## UBiquitin Conjugating enzyme (ubc-15), Caenorhabditis elegans

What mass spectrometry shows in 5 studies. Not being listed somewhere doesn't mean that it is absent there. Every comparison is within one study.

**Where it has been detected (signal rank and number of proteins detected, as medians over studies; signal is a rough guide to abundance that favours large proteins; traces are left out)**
• young adult: no. 2200 of 5400 (1 study)
• whole organism: no. 2800 of 4800 (2 studies, 2400 to 3200)
• whole animal: no. 3100 of 5500 (2 studies, 2800 to 3400)